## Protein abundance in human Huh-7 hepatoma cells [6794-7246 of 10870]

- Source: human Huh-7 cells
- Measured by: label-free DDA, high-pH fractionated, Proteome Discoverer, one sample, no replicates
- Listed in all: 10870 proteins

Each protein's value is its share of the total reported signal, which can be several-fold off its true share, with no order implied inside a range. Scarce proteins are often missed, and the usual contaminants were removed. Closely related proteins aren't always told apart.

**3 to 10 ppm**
gene,protein_name
ABCC6,ATP-binding cassette sub-family C member 6
ABHD3,Phospholipase ABHD3
ABHD4,(Lyso)-N-acylphosphatidylethanolamine lipase
ABLIM2,Actin-binding LIM protein 2
ABR,Active breakpoint cluster region-related protein
ADCY6,Adenylate cyclase type 6
AGGF1,Angiogenic factor with G patch and FHA domains 1
AIF1L,Allograft inflammatory factor 1-like
AKR7A3,Aldo-keto reductase family 7 member A3
ALKBH4,Alpha-ketoglutarate-dependent dioxygenase alkB homolog 4
ANKRD40,Ankyrin repeat domain-containing protein 40
AP4E1,AP-4 complex subunit epsilon-1
AP4M1,AP-4 complex subunit mu-1
AP4S1,AP-4 complex subunit sigma-1
AP5S1,AP-5 complex subunit sigma-1
ARHGAP42,Rho GTPase-activating protein 42
ARL15,ADP-ribosylation factor-like protein 15
ARL2BP,ADP-ribosylation factor-like protein 2-binding protein
ARL8A,ADP-ribosylation factor-like protein 8A
ARRDC3,Arrestin domain-containing protein 3
ATP6V0D2,V-type proton ATPase subunit d 2
AXIN1,Axin-1
B3GNT2,"N-acetyllactosaminide beta-1,3-N-acetylglucosaminyltransferase 2"
B4GALT3,"Beta-1,4-galactosyltransferase 3"
BAD,Bcl2-associated agonist of cell death
BAZ2B,Bromodomain adjacent to zinc finger domain protein 2B
BCLAF3,BCLAF1 and THRAP3 family member 3
BHLHA15,Class A basic helix-loop-helix protein 15
BIRC5,Baculoviral IAP repeat-containing protein 5
BMPR1A,Bone morphogenetic protein receptor type-1A
BOD1,Biorientation of chromosomes in cell division protein 1
BOLA3,BolA-like protein 3
BRMS1,Breast cancer metastasis-suppressor 1
C18orf21,UPF0711 protein C18orf21
C19orf12,Protein C19orf12
C1GALT1C1,C1GALT1-specific chaperone 1
C1orf122,Uncharacterized protein C1orf122
C1orf174,UPF0688 protein C1orf174
C7orf25,UPF0415 protein C7orf25
CA13,Carbonic anhydrase 13
CAB39L,Calcium-binding protein 39-like
CAMKK2,Calcium/calmodulin-dependent protein kinase kinase 2
CARD19,Caspase recruitment domain-containing protein 19
CARMIL2,"Capping protein, Arp2/3 and myosin-I linker protein 2"
CASTOR2,Cytosolic arginine sensor for mTORC1 subunit 2
CCDC102A,Coiled-coil domain-containing protein 102A
CCDC141,Coiled-coil domain-containing protein 141
CCDC18,Coiled-coil domain-containing protein 18
CCDC71,Coiled-coil domain-containing protein 71
CCDC85C,Coiled-coil domain-containing protein 85C
CCL20,C-C motif chemokine 20
CCNDBP1,Cyclin-D1-binding protein 1
CDC25B,M-phase inducer phosphatase 2
CDT1,DNA replication factor Cdt1
CELSR1,Cadherin EGF LAG seven-pass G-type receptor 1
CENPM,Centromere protein M
CENPS,Centromere protein S
CENPU,Centromere protein U
CFAP36,Cilia- and flagella-associated protein 36
CHST14,Carbohydrate sulfotransferase 14
CIAO3,Cytosolic iron-sulfur assembly component 3
CISD3,"CDGSH iron-sulfur domain-containing protein 3, mitochondrial"
CKS2,Cyclin-dependent kinases regulatory subunit 2
CLTCL1,Clathrin heavy chain 2
CMTR2,Cap-specific mRNA (nucleoside-2'-O-)-methyltransferase 2
CNNM1,Metal transporter CNNM1
CNRIP1,CB1 cannabinoid receptor-interacting protein 1
COA1,Cytochrome c oxidase assembly factor 1 homolog
COL4A2,Collagen alpha-2(IV) chain
COL6A1,Collagen alpha-1(VI) chain
COX18,"Cytochrome c oxidase assembly protein COX18, mitochondrial"
CPTP,Ceramide-1-phosphate transfer protein
CRADD,Death domain-containing protein CRADD
CRIPT,Cysteine-rich PDZ-binding protein
CRTC1,CREB-regulated transcription coactivator 1
CUL9,Cullin-9
CYP2S1,Cytochrome P450 2S1
DBF4,Protein DBF4 homolog A
DCAF15,DDB1- and CUL4-associated factor 15
DCBLD2,"Discoidin, CUB and LCCL domain-containing protein 2"
DCLRE1C,Protein artemis
DERL2,Derlin-2
DESI1,Desumoylating isopeptidase 1
DGKK,Diacylglycerol kinase kappa
DHRS13,Dehydrogenase/reductase SDR family member 13
DMAC1,Distal membrane-arm assembly complex protein 1
DNM1,Dynamin-1
DOCK10,Dedicator of cytokinesis protein 10
DPAGT1,UDP-N-acetylglucosamine--dolichyl-phosphate N-acetylglucosaminephosphotransferase
DPCD,Protein DPCD
DPH1,2-(3-amino-3-carboxypropyl)histidine synthase subunit 1
DPY19L3,Protein C-mannosyl-transferase DPY19L3
DPY19L4,Probable C-mannosyltransferase DPY19L4
DSE,Dermatan-sulfate epimerase
EEF1AKMT1,EEF1A lysine methyltransferase 1
ELAPOR1,Endosome/lysosome-associated apoptosis and autophagy regulator 1
ELAPOR2,Endosome/lysosome-associated apoptosis and autophagy regulator family member 2
ENG,Endoglin
EPC2,Enhancer of polycomb homolog 2
ERO1B,ERO1-like protein beta
ETS1,Protein C-ets-1
ETV3,ETS translocation variant 3
FAM118A,Protein FAM118A
FAM3A,Protein FAM3A
FAT4,Protocadherin Fat 4
FBXL6,F-box/LRR-repeat protein 6
FBXO42,F-box only protein 42
FBXO9,F-box only protein 9
FBXW5,F-box/WD repeat-containing protein 5
FBXW9,F-box/WD repeat-containing protein 9
FEM1A,Protein fem-1 homolog A
FEM1B,Protein fem-1 homolog B
FER,Tyrosine-protein kinase Fer
FERRY3,Ferry endosomal RAB5 effector complex subunit 3
FIGN,Fidgetin
FKBPL,FK506-binding protein-like
FNIP1,Folliculin-interacting protein 1
FOXO1,Forkhead box protein O1
GABPB1,GA-binding protein subunit beta-1
GALNT3,Polypeptide N-acetylgalactosaminyltransferase 3
GDPD1,Lysophospholipase D GDPD1
GFPT2,Glutamine--fructose-6-phosphate aminotransferase [isomerizing] 2
GLIPR1,Glioma pathogenesis-related protein 1
GLTP,Glycolipid transfer protein
GM2A,Ganglioside GM2 activator
GNG4,Guanine nucleotide-binding protein G(I)/G(S)/G(O) subunit gamma-4
GNPTG,N-acetylglucosamine-1-phosphotransferase subunit gamma
GORAB,RAB6-interacting golgin
GPBP1L1,Vasculin-like protein 1
GPN2,GPN-loop GTPase 2
GPR180,Integral membrane protein GPR180
GREB1,Protein GREB1
GTF2A2,Transcription initiation factor IIA subunit 2
GTPBP2,GTP-binding protein 2
HES1,Transcription factor HES-1
HGSNAT,Heparan-alpha-glucosaminide N-acetyltransferase
HIVEP1,Zinc finger protein 40
HMGXB4,HMG domain-containing protein 4
HPN,Serine protease hepsin
HS6ST2,Heparan-sulfate 6-O-sulfotransferase 2
HSD17B8,(3R)-3-hydroxyacyl-CoA dehydrogenase
ICE1,Little elongation complex subunit 1
IFT140,Intraflagellar transport protein 140 homolog
IFT22,Intraflagellar transport protein 22 homolog
IFT56,Intraflagellar transport protein 56
IFT81,Intraflagellar transport protein 81 homolog
IL17RA,Interleukin-17 receptor A
ING4,Inhibitor of growth protein 4
INO80E,INO80 complex subunit E
INPP4B,Inositol polyphosphate 4-phosphatase type II
IQSEC2,IQ motif and SEC7 domain-containing protein 2
IRAK2,Interleukin-1 receptor-associated kinase-like 2
IRF6,Interferon regulatory factor 6
ITGA8,Integrin alpha-8
JADE1,Protein Jade-1
KBTBD2,Kelch repeat and BTB domain-containing protein 2
KBTBD4,Kelch repeat and BTB domain-containing protein 4
KBTBD7,Kelch repeat and BTB domain-containing protein 7
KDM2B,Lysine-specific demethylase 2B
KIF1A,Kinesin-like protein KIF1A
KLF16,Krueppel-like factor 16
KLHL12,Kelch-like protein 12
KLHL21,Kelch-like protein 21
KLHL26,Kelch-like protein 26
KPTN,KICSTOR complex protein kaptin
LAGE3,EKC/KEOPS complex subunit LAGE3
LIX1L,LIX1-like protein
LPCAT2,Lysophosphatidylcholine acyltransferase 2
LPCAT3,Lysophospholipid acyltransferase 5
LRP11,Low-density lipoprotein receptor-related protein 11
LTBR,Tumor necrosis factor receptor superfamily member 3
MAD2L1BP,MAD2L1-binding protein
MALSU1,Mitochondrial assembly of ribosomal large subunit protein 1
MAN2C1,Alpha-mannosidase 2C1
MAP3K15,Mitogen-activated protein kinase kinase kinase 15
MAPK13,Mitogen-activated protein kinase 13
MAPKAPK3,MAP kinase-activated protein kinase 3
MAST3,Microtubule-associated serine/threonine-protein kinase 3
MB21D2,Nucleotidyltransferase MB21D2
MBP,Myelin basic protein
MBTPS2,Membrane-bound transcription factor site-2 protease
MCEE,"Methylmalonyl-CoA epimerase, mitochondrial"
MCF2L,Guanine nucleotide exchange factor DBS
MCOLN1,Mucolipin-1
MCOLN3,Mucolipin-3
MCRIP2,MAPK regulated corepressor interacting protein 2
MED28,Mediator of RNA polymerase II transcription subunit 28
MED7,Mediator of RNA polymerase II transcription subunit 7
MFHAS1,Malignant fibrous histiocytoma-amplified sequence 1
MFSD6,Major facilitator superfamily domain-containing protein 6
MGAT4A,"Alpha-1,3-mannosyl-glycoprotein 4-beta-N-acetylglucosaminyltransferase A"
MIEF1,Mitochondrial dynamics protein MIEF1
MIGA1,Mitoguardin 1
MISP,Mitotic interactor and substrate of PLK1
MMAA,"Methylmalonic aciduria type A protein, mitochondrial"
MOB3A,MOB kinase activator 3A
MRGBP,MRG/MORF4L-binding protein
MRPL10,Large ribosomal subunit protein uL10m
MRPL42,Large ribosomal subunit protein mL42
MT-CO3,Cytochrome c oxidase subunit 3
MTBP,Mdm2-binding protein
MTFR2,Mitochondrial fission regulator 2
MTMR9,Myotubularin-related protein 9
MTRF1L,"Peptide chain release factor 1-like, mitochondrial"
MUC13,Mucin-13
MUC6,Mucin-6
MZT1,Mitotic-spindle organizing protein 1
NAA38,"N-alpha-acetyltransferase 38, NatC auxiliary subunit"
NAALAD2,N-acetylated-alpha-linked acidic dipeptidase 2
NACC2,Nucleus accumbens-associated protein 2
NAT1,Arylamine N-acetyltransferase 1
NAV3,Neuron navigator 3
NCAM1,Neural cell adhesion molecule 1
NDUFV3,"NADH dehydrogenase [ubiquinone] flavoprotein 3, mitochondrial"
NEMP1,Nuclear envelope integral membrane protein 1
NGRN,Neugrin
NKD1,Protein naked cuticle homolog 1
NLRP2,"NACHT, LRR and PYD domains-containing protein 2"
NMRAL1,NmrA-like family domain-containing protein 1
NOCT,Nocturnin
NOL3,Nucleolar protein 3
NTAN1,Protein N-terminal asparagine amidohydrolase
NXT1,NTF2-related export protein 1
ODF2,Outer dense fiber protein 2
OPA3,Optic atrophy 3 protein
OPHN1,Oligophrenin-1
ORM1,Alpha-1-acid glycoprotein 1
ORMDL2,ORM1-like protein 2
OSBPL1A,Oxysterol-binding protein-related protein 1
OSBPL5,Oxysterol-binding protein-related protein 5
OTULINL,Inactive ubiquitin thioesterase OTULINL
PAAT,ATPase PAAT
PACC1,Proton-activated chloride channel
PACS2,Phosphofurin acidic cluster sorting protein 2
PAGE5,P antigen family member 5
PAM,Peptidyl-glycine alpha-amidating monooxygenase
PAN3,PAN2-PAN3 deadenylation complex subunit PAN3
PANX1,Pannexin-1
PARL,"Presenilin-associated rhomboid-like protein, mitochondrial"
PBDC1,Protein PBDC1
PCDHB5,Protocadherin beta-5
PCGF1,Polycomb group RING finger protein 1
PCGF5,Polycomb group RING finger protein 5
PCGF6,Polycomb group RING finger protein 6
PDLIM4,PDZ and LIM domain protein 4
PFKFB4,"6-phosphofructo-2-kinase/fructose-2,6-bisphosphatase 4"
PGAP6,Post-GPI attachment to proteins factor 6
PHACTR2,Phosphatase and actin regulator 2
PHAF1,Phagosome assembly factor 1
PIAS3,E3 SUMO-protein ligase PIAS3
PIGA,Phosphatidylinositol N-acetylglucosaminyltransferase subunit A
PIGU,GPI-anchor transamidase component PIGU
PJA2,E3 ubiquitin-protein ligase Praja-2
PKNOX1,Homeobox protein PKNOX1
PLAT,Tissue-type plasminogen activator
PLCD3,"1-phosphatidylinositol 4,5-bisphosphate phosphodiesterase delta-3"
PLEKHA8,Pleckstrin homology domain-containing family A member 8
PLEKHJ1,Pleckstrin homology domain-containing family J member 1
PLXNC1,Plexin-C1
PMEL,Melanocyte protein PMEL
POC5,Centrosomal protein POC5
PODXL,Podocalyxin
POLG2,DNA polymerase subunit gamma-2
POLH,DNA polymerase eta
POLR2L,"DNA-directed RNA polymerases I, II, and III subunit RPABC5"
POLR3H,DNA-directed RNA polymerase III subunit RPC8
POM121C,Nuclear envelope pore membrane protein POM 121C
POSTN,Periostin
PPFIA3,Liprin-alpha-3
PPP1R16A,Protein phosphatase 1 regulatory subunit 16A
PPP2R3A,Serine/threonine-protein phosphatase 2A regulatory subunit B'' subunit alpha
PPP2R3C,Serine/threonine-protein phosphatase 2A regulatory subunit B'' subunit gamma
PPP2R5B,Serine/threonine-protein phosphatase 2A 56 kDa regulatory subunit beta isoform
PPT2,Lysosomal thioesterase PPT2
PRICKLE3,Prickle planar cell polarity protein 3
PRLR,Prolactin receptor
PSMB9,Proteasome subunit beta type-9
PSTPIP2,Proline-serine-threonine phosphatase-interacting protein 2
PTMA,Prothymosin alpha
PTPRG,Receptor-type tyrosine-protein phosphatase gamma
PTRH1,Peptidyl-tRNA hydrolase
PUSL1,tRNA pseudouridine synthase-like 1
PWWP3A,PWWP domain-containing DNA repair factor 3A
PYCARD,Apoptosis-associated speck-like protein containing a CARD
PYROXD1,Pyridine nucleotide-disulfide oxidoreductase domain-containing protein 1
QSOX1,Sulfhydryl oxidase 1
R3HCC1L,Coiled-coil domain-containing protein R3HCC1L
R3HDM2,R3H domain-containing protein 2
RAB11FIP2,Rab11 family-interacting protein 2
RAB17,Ras-related protein Rab-17
RAD51C,DNA repair protein RAD51 homolog 3
RALGAPA1,Ral GTPase-activating protein subunit alpha-1
RAMAC,RNA guanine-N7 methyltransferase activating subunit
RASSF7,Ras association domain-containing protein 7
RASSF8,Ras association domain-containing protein 8
RBM38,RNA-binding protein 38
RBMX2,"RNA-binding motif protein, X-linked 2"
RCHY1,RING finger and CHY zinc finger domain-containing protein 1
RELT,Tumor necrosis factor receptor superfamily member 19L
REST,RE1-silencing transcription factor
RFWD3,E3 ubiquitin-protein ligase RFWD3
RHBDD1,Rhomboid-related protein 4
RHBDF1,Inactive rhomboid protein 1
RLIM,E3 ubiquitin-protein ligase RLIM
RNASET2,Ribonuclease T2
RNF10,E3 ubiquitin-protein ligase RNF10
RNF122,RING finger protein 122
RNF169,E3 ubiquitin-protein ligase RNF169
RNF19A,E3 ubiquitin-protein ligase RNF19A
ROBO2,Roundabout homolog 2
RRAGC,Ras-related GTP-binding protein C
RTEL1,Regulator of telomere elongation helicase 1
RUNX1,Runt-related transcription factor 1
RUSC2,AP-4 complex accessory subunit RUSC2
RYBP,RING1 and YY1-binding protein
SARM1,NAD(+) hydrolase SARM1
SAV1,Protein salvador homolog 1
SCLT1,Sodium channel and clathrin linker 1
SCPEP1,Retinoid-inducible serine carboxypeptidase
SEC14L2,SEC14-like protein 2
SELENOF,Selenoprotein F
SEMA4B,Semaphorin-4B
SEMA6B,Semaphorin-6B
SERF2,Small EDRK-rich factor 2
SERINC5,Serine incorporator 5
SESN2,Sestrin-2
SETMAR,Histone-lysine N-methyltransferase SETMAR
SEZ6L2,Seizure 6-like protein 2
SFMBT2,Scm-like with four MBT domains protein 2
SGK3,Serine/threonine-protein kinase Sgk3
SGO1,Shugoshin 1
SGO2,Shugoshin 2
SGPP1,Sphingosine-1-phosphate phosphatase 1
SH2B1,SH2B adapter protein 1
SKIL,Ski-like protein
SLC12A6,Solute carrier family 12 member 6
SLC25A25,Mitochondrial adenyl nucleotide antiporter SLC25A25
SLC25A29,Mitochondrial basic amino acids transporter
SLC25A42,Mitochondrial coenzyme A transporter SLC25A42
SLC30A5,Proton-coupled zinc antiporter SLC30A5
SLC30A6,Zinc transporter 6
SLC35B3,Adenosine 3'-phospho 5'-phosphosulfate transporter 2
SLC35F5,Solute carrier family 35 member F5
SLC38A9,Neutral amino acid transporter 9
SLC39A10,Zinc transporter ZIP10
SLC39A3,Zinc transporter ZIP3
SLC4A4,Electrogenic sodium bicarbonate cotransporter 1
SLC7A8,Large neutral amino acids transporter small subunit 2
SLCO4C1,Solute carrier organic anion transporter family member 4C1
SLX4IP,Protein SLX4IP
SMPD1,Sphingomyelin phosphodiesterase
SMPDL3A,Cyclic GMP-AMP phosphodiesterase SMPDL3A
SMURF2,E3 ubiquitin-protein ligase SMURF2
SNAP47,Synaptosomal-associated protein 47
SNAPC2,snRNA-activating protein complex subunit 2
SOX9,Transcription factor SOX-9
SPNS1,Protein spinster homolog 1
SPTB,"Spectrin beta chain, erythrocytic"
SREK1IP1,Protein SREK1IP1
SS18,Protein SSXT
ST3GAL1,"CMP-N-acetylneuraminate-beta-galactosamide-alpha-2,3-sialyltransferase 1"
ST3GAL2,"CMP-N-acetylneuraminate-beta-galactosamide-alpha-2,3-sialyltransferase 2"
STAMBPL1,AMSH-like protease
STIL,SCL-interrupting locus protein
STK11,Serine/threonine-protein kinase STK11
STK25,Serine/threonine-protein kinase 25
STRADA,STE20-related kinase adapter protein alpha
SULT1A1,Sulfotransferase 1A1
SULT1A4,Sulfotransferase 1A4
SUPT20H,Transcription factor SPT20 homolog
SUV39H1,Histone-lysine N-methyltransferase SUV39H1
SYTL1,Synaptotagmin-like protein 1
TACSTD2,Tumor-associated calcium signal transducer 2
TAF9B,Transcription initiation factor TFIID subunit 9B
TBC1D30,TBC1 domain family member 30
TBC1D31,TBC1 domain family member 31
TBP,TATA-box-binding protein
TCEAL4,Transcription elongation factor A protein-like 4
TCF3,Transcription factor E2-alpha
TEC,Tyrosine-protein kinase Tec
TFAP4,Transcription factor AP-4
TFE3,Transcription factor E3
TFPT,TCF3 fusion partner
TIPIN,TIMELESS-interacting protein
TK2,"Thymidine kinase 2, mitochondrial"
TMCO3,Transmembrane and coiled-coil domain-containing protein 3
TMCO6,Transmembrane and coiled-coil domain-containing protein 6
TMEM198,Transmembrane protein 198
TMEM68,DGAT1/2-independent enzyme synthesizing storage lipids
TMEM87B,Transmembrane protein 87B
TMSB4X,Thymosin beta-4
TMUB2,Transmembrane and ubiquitin-like domain-containing protein 2
TNFRSF11B,Tumor necrosis factor receptor superfamily member 11B
TNKS2,Poly [ADP-ribose] polymerase tankyrase-2
TPST1,Protein-tyrosine sulfotransferase 1
TRAPPC14,Trafficking protein particle complex subunit 14
TRDMT1,tRNA (cytosine(38)-C(5))-methyltransferase
TRIM36,E3 ubiquitin-protein ligase TRIM36
TRMT2B,tRNA (uracil-5-)-methyltransferase homolog B
TTC12,Tetratricopeptide repeat protein 12
TTC14,Tetratricopeptide repeat protein 14
TTC31,Tetratricopeptide repeat protein 31
TTC7B,Tetratricopeptide repeat protein 7B
TTLL4,Tubulin monoglutamylase TTLL4
TTPAL,Alpha-tocopherol transfer protein-like
TUBGCP5,Gamma-tubulin complex component 5
TUSC2,Tumor suppressor candidate 2
TXNIP,Thioredoxin-interacting protein
UBA7,Ubiquitin-like modifier-activating enzyme 7
UBE3B,Ubiquitin-protein ligase E3B
UBIAD1,UbiA prenyltransferase domain-containing protein 1
UBXN2B,UBX domain-containing protein 2B
ULK3,Serine/threonine-protein kinase ULK3
UNC13D,Protein unc-13 homolog D
UQCC6,Ubiquinol-cytochrome c reductase complex assembly factor 6
USF1,Upstream stimulatory factor 1
USH1C,Harmonin
USP38,Ubiquitin carboxyl-terminal hydrolase 38
VHL,von Hippel-Lindau disease tumor suppressor
VSIR,V-type immunoglobulin domain-containing suppressor of T-cell activation
VWA1,von Willebrand factor A domain-containing protein 1
WASH2P,WAS protein family homolog 2
WDFY2,WD repeat and FYVE domain-containing protein 2
YIPF1,Protein YIPF1
ZBED4,Zinc finger BED domain-containing protein 4
ZBTB9,Zinc finger and BTB domain-containing protein 9
ZC3H12A,Endoribonuclease ZC3H12A
ZDHHC17,Palmitoyltransferase ZDHHC17
ZDHHC3,Palmitoyltransferase ZDHHC3
ZFHX3,Zinc finger homeobox protein 3
ZFHX4,Zinc finger homeobox protein 4
ZFP62,Zinc finger protein 62 homolog
ZHX3,Zinc fingers and homeoboxes protein 3
ZMYND11,Zinc finger MYND domain-containing protein 11
ZNF142,Zinc finger protein 142
ZNF185,Zinc finger protein 185
ZNF195,Zinc finger protein 195
ZNF250,Zinc finger protein 250
ZNF263,Zinc finger protein 263
ZNF317,Zinc finger protein 317
ZNF362,Zinc finger protein 362
ZNF407,Zinc finger protein 407
ZNF420,Zinc finger protein 420
ZNF445,Zinc finger protein 445
ZNF48,Zinc finger protein 48
ZNF507,Zinc finger protein 507
ZNF618,Zinc finger protein 618
ZNF639,Zinc finger protein 639
ZNF652,Zinc finger protein 652
ZNF654,Zinc finger protein 654
ZNF669,Zinc finger protein 669
ZNF740,Zinc finger protein 740
ZNF850,Zinc finger protein 850